Title: Pleurotus ostreatus PLEOSDRAFT_163326 – Secreted protein [A0A067NE99]

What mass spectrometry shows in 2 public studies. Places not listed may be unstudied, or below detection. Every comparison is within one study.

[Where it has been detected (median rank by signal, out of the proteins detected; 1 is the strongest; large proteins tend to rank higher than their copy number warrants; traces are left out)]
cultured cells; #1600 of 3500 (2 studies, 1200 to 2000)

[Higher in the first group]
Pleurotus ostreatus mycelium grown in submerged culture | 70% glucose/30% xylose vs glucose only as carbon source | 4.4x (n=2)
Pleurotus ostreatus mycelium grown in submerged culture | 30% glucose/70% xylose vs glucose only as carbon source | 2.6x (n=2)

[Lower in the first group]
Pleurotus ostreatus mycelium grown in submerged culture | xylose only vs glucose only as carbon source | 1.6x (n=2)